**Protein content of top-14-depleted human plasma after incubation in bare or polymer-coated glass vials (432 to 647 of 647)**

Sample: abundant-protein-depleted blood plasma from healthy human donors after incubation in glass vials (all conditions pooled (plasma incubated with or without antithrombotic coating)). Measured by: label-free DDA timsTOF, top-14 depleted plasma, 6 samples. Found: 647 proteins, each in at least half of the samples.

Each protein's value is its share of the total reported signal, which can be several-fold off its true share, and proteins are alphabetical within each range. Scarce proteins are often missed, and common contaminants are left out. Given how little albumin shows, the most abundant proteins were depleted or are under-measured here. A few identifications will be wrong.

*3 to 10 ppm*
Gene	Description
ADGRG6	Adhesion G-protein coupled receptor G6
ADH1B	All-trans-retinol dehydrogenase
AHSP	Alpha-hemoglobin-stabilizing protein
ALDH1A1	Aldehyde dehydrogenase 1A1
ALPL	Alkaline phosphatase, tissue-nonspecific isozyme
ANO10	Anoctamin
APOC4	Apolipoprotein C-IV
ASPN	Asporin
ATF6B	Cyclic AMP-dependent transcription factor ATF-6 beta
B4GALT1	Beta-1,4-galactosyltransferase 1
BMP1	Bone morphogenetic protein 1
CA6	Carbonic anhydrase 6
CAPN2	Calpain-2 catalytic subunit
CD46	Membrane cofactor protein
CFHR3	Complement factor H-related protein 3
CILP	Cartilage intermediate layer protein 1
CNTN3	Contactin-3
EXT2	Exostosin-2
FABP1	Fatty acid-binding protein, liver
FAM3C	Protein FAM3C
FGL1	Fibrinogen-like protein 1
FGL2	Fibroleukin
GP5	Platelet glycoprotein V
H4C1	Histone H4
HBD	Hemoglobin subunit delta
HEXB	Beta-N-acetylhexosaminidase
HPR	Haptoglobin-related protein
IDH1	Isocitrate dehydrogenase [NADP] cytoplasmic
IGFBP7	Insulin-like growth factor-binding protein 7
IGHG3	Immunoglobulin heavy constant gamma 3
IGHV3-30-5	Immunoglobulin heavy variable 3-30-5
INHBC	Inhibin beta C chain
ITGA1	Integrin alpha-1
ITGA2	Integrin alpha-2
ITGB2	Integrin beta-2
ITLN1	Intelectin-1
JUP	Junction plakoglobin
LAMA2	Laminin subunit alpha-2
LCN2	Neutrophil gelatinase-associated lipocalin
LSAMP	Limbic system-associated membrane protein
MERTK	Receptor protein-tyrosine kinase
NECTIN1	Nectin-1
NOTCH3	Neurogenic locus notch homolog protein 3
NPC2	Epididymal secretory protein E1
NRCAM	Neuronal cell adhesion molecule
NTM	Neurotrimin
NUCB1	Nucleobindin-1
OIT3	Oncoprotein-induced transcript 3 protein
OSMR	Oncostatin-M-specific receptor subunit beta
PKHD1L1	Fibrocystin-L
PTPRC	Receptor-type tyrosine-protein phosphatase C
S100A8	Protein S100-A8
SERPINA11	Serpin A11
SNED1	Sushi, nidogen and EGF-like domain-containing protein 1
SOD1	Superoxide dismutase [Cu-Zn]
SPTA1	Spectrin alpha chain, erythrocytic 1
YWHAB	14-3-3 protein beta/alpha

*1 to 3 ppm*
Gene name	Protein
A0A0J9YY99	Ig-like domain-containing protein
ACAN	Aggrecan core protein
ACTA1	Actin, alpha skeletal muscle
ACTBL2	Beta-actin-like protein 2
ADAMTSL2	ADAMTS-like protein 2
AHNAK	Neuroblast differentiation-associated protein AHNAK
ALDOC	Fructose-bisphosphate aldolase
ANTXR1	Anthrax toxin receptor 1
ANTXR2	Anthrax toxin receptor 2
ANXA1	Annexin
ARHGDIB	Rho GDP-dissociation inhibitor 2
ATP5F1B	ATP synthase F(1) complex subunit beta, mitochondrial
B3GNT2	N-acetyllactosaminide beta-1,3-N-acetylglucosaminyltransferase 2
BCAP31	B-cell receptor-associated protein 31
BPGM	Bisphosphoglycerate mutase
CD58	Lymphocyte function-associated antigen 3
CFL1	Cofilin, non-muscle isoform
CHGA	Chromogranin-A
COL1A2	Collagen alpha-2(I) chain
CPM	Carboxypeptidase M
CRHBP	Corticotropin-releasing factor-binding protein
CSPG4	Chondroitin sulfate proteoglycan 4
CTSF	Cathepsin F
EGFR	Epidermal growth factor receptor
ERAP2	Endoplasmic reticulum aminopeptidase 2
ERP44	Endoplasmic reticulum resident protein 44
FBLN5	Fibulin-5
FCGRT	IgG receptor FcRn large subunit p51
FGFR1	Fibroblast growth factor receptor 1
FOLR2	Folate receptor beta
GALNT7	N-acetylgalactosaminyltransferase 7
GDI1	Rab GDP dissociation inhibitor
GGT7	Glutathione hydrolase 7
GM2A	Ganglioside GM2 activator
GPI	Glucose-6-phosphate isomerase
GPT	Alanine aminotransferase 1
GSS	Glutathione synthetase
H3-3A	Histone H3.3
HLA-A	HLA class I histocompatibility antigen, A alpha chain
ICOSLG	ICOS ligand
IGDCC4	Immunoglobulin superfamily DCC subclass member 4
IGHV3-49	Immunoglobulin heavy variable 3-49
IGHV5-10-1	Immunoglobulin heavy variable 5-10-1
IGKV2-29	Immunoglobulin kappa variable 2-29
IGLV3-9	Immunoglobulin lambda variable 3-9
IGLV6-57	Immunoglobulin lambda variable 6-57
IL1R2	Interleukin-1 receptor type 2
LAMB2	Laminin subunit beta-2
LAMC1	Laminin subunit gamma-1
LILRB5	Leukocyte immunoglobulin-like receptor subfamily B member 5
LMAN1	Protein ERGIC-53
MAN2A2	Alpha-mannosidase
MGP	Matrix Gla protein
MMP9	Matrix metalloproteinase-9
MSLN	Mesothelin
NIF3L1	NIF3-like protein 1
NME1	Nucleoside diphosphate kinase A
NME3	Nucleoside diphosphate kinase 3
NOMO2	BOS complex subunit NOMO2
OLFML3	Olfactomedin-like protein 3
PGD	6-phosphogluconate dehydrogenase, decarboxylating
PGK1	Phosphoglycerate kinase 1
PIGR	Polymeric immunoglobulin receptor
PLA2G15	Lysosomal phospholipase A and acyltransferase
PLXNB2	Plexin-B2
PPIA	Peptidyl-prolyl cis-trans isomerase A
PPIB	Peptidyl-prolyl cis-trans isomerase B
PPIC	Peptidyl-prolyl cis-trans isomerase C
PRDX1	Peroxiredoxin-1
PSMB1	Proteasome subunit beta type-1
PSMB7	Proteasome subunit beta type-7
PTGDS	Prostaglandin-H2 D-isomerase
PTK7	Inactive tyrosine-protein kinase 7
PTPRK	Receptor-type tyrosine-protein phosphatase kappa
RAB10	Ras-related protein Rab-10
RARRES2	Retinoic acid receptor responder protein 2
RNASE1	Ribonuclease pancreatic
RNH1	Ribonuclease inhibitor
RPS27A	Ubiquitin-40S ribosomal protein S27a
RTN4RL2	Reticulon-4 receptor-like 2
S100A4	Protein S100-A4
S100P	Protein S100-P
SEMA7A	Semaphorin-7A
SERPINB1	Leukocyte elastase inhibitor
SFTPA1	Pulmonary surfactant-associated protein A1
SLPI	Antileukoproteinase
SMPDL3A	Cyclic GMP-AMP phosphodiesterase SMPDL3A
SOD2	Superoxide dismutase
TCN2	Transcobalamin-2
TGOLN2	Trans-Golgi network integral membrane protein 2
TKT	Transketolase
TPM4	Tropomyosin alpha-4 chain
TXN	Thioredoxin
XPNPEP2	Xaa-Pro aminopeptidase 2
YWHAE	14-3-3 protein epsilon
YWHAZ	14-3-3 protein zeta/delta
ZG16	Zymogen granule membrane protein 16

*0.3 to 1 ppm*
Gene	Protein
ACTN1	Alpha-actinin-1
AK1	Adenylate kinase isoenzyme 1
APLP1	Amyloid-like protein 1
BASP1	Brain acid soluble protein 1
CES1	Liver carboxylesterase 1
CORO1A	Coronin-1A
CRYZ	Quinone oxidoreductase
CSF1R	Macrophage colony-stimulating factor 1 receptor
CTSC	Cathepsin C
DCN	Decorin
DDT	D-dopachrome decarboxylase
FAM234A	Protein FAM234A
FLNA	Filamin-A
GANAB	Neutral alpha-glucosidase AB
GGCT	Gamma-glutamylcyclotransferase
GSTA1	Glutathione S-transferase A1
HUWE1	E3 ubiquitin-protein ligase HUWE1
IGHG2	Immunoglobulin heavy constant gamma 2
IGHV3-53	Immunoglobulin heavy variable 3-53
IGLV2-8	Immunoglobulin lambda variable 2-8
ITGA5	Integrin alpha-5
LAMA1	Laminin subunit alpha-1
LILRA2	Leukocyte immunoglobulin-like receptor subfamily A member 2
MB	Myoglobin
MFAP4	Microfibril-associated glycoprotein 4
MYH9	Myosin-9
NOTCH1	Neurogenic locus notch homolog protein 1
NTRK3	Tyrosine-protein kinase receptor
PAPLN	Papilin
PCSK9	Proprotein convertase subtilisin/kexin type 9
PEBP1	Phosphatidylethanolamine-binding protein 1
PGM1	Phosphoglucomutase-1
PRNP	Major prion protein
PSMA1	Proteasome subunit alpha type-1
PTPRD	Receptor-type tyrosine-protein phosphatase delta
PXDN	Peroxidasin homolog
QSOX2	Sulfhydryl oxidase 2
RAD23B	UV excision repair protein RAD23 homolog B
SH3BGRL	Adapter SH3BGRL
SPON1	Spondin-1
TNN	Tenascin-N
TRHDE	Thyrotropin-releasing hormone-degrading ectoenzyme
TXNDC5	Thioredoxin domain-containing protein 5
VIM	Vimentin
WDR1	WD repeat-containing protein 1

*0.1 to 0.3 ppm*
Gene	Protein name
ACTR3	Actin-related protein 3
CDHR2	Cadherin-related family member 2
CES2	Cocaine esterase
CLCA1	Calcium-activated chloride channel regulator 1
CPD	Carboxypeptidase D
CTSH	Pro-cathepsin H
EZR	Ezrin
FAM20C	Extracellular serine/threonine protein kinase FAM20C
GALNT1	Polypeptide N-acetylgalactosaminyltransferase 1
GOLGB1	Golgin subfamily B member 1
IGLV1-40	Immunoglobulin lambda variable 1-40
IQGAP1	Ras GTPase-activating-like protein IQGAP1
MEGF10	Multiple epidermal growth factor-like domains protein 10

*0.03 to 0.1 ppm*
Gene name	Name
CPB1	Carboxypeptidase B
CTRC	Chymotrypsin-C
HSP90AA1	Heat shock protein HSP 90-alpha

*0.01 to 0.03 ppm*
Gene	Protein name
CR1	Complement receptor type 1